# Ribosomal protein L11 methyltransferase (prmA) in Bacillus subtilis

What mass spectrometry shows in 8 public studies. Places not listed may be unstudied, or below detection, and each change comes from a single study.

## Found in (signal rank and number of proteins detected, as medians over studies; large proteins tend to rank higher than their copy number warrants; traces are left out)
* pellicle biofilm	no. 800 of 2500 (1 study)
* spores	no. 720 of 1300 (1 study)
* cultured cells	no. 840 of 1700 (5 studies, 640 to 1100)
* spores and germinating cells	no. 960 of 1500 (1 study)

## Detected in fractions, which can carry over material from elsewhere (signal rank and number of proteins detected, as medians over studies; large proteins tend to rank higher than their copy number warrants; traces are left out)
* cultured cells, soluble fraction	no. 320 of 1700 (1 study)

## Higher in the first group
* ymcA deletion vs wild type, late exponential phase [Bacillus subtilis 168 cells grown in LB]: 1.9× (n=4)

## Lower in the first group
* 3% ethanol (60 min) vs untreated, in stressosome deletion strain [Bacillus subtilis PY79 cells with clean deletion of rsbRA-rsbS and all other stressosome components]: 1.5× (n=3)
* 3% ethanol (60 min) vs untreated, in rsbRA/rsbS stop-codon strain [Bacillus subtilis PY79 cells with stop codons in rsbRA and rsbS and deletion of other stressosome components]: 1.6× (n=3)
* 20 h vs 8 h of biofilm growth [pellicle biofilm of Bacillus subtilis NCIB 3610]: 2.3× (n=3)
* 32 h vs 8 h of biofilm growth [pellicle biofilm of Bacillus subtilis NCIB 3610]: 2.1× (n=3)